orf19.9060 54S ribosomal protein L31, mitochondrial, Candida albicans

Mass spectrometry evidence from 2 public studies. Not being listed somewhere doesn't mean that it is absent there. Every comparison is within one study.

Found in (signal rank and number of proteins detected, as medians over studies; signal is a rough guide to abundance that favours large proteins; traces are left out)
cultured cells	no. 1700 of 3300 (1 study)
bone marrow-derived macrophages (Mus musculus with Candida albicans)	no. 6300 of 9300 (1 study)

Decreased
Lee medium vs YNB minimal medium — Candida albicans SC5314 cells — 2.2-fold (n=4)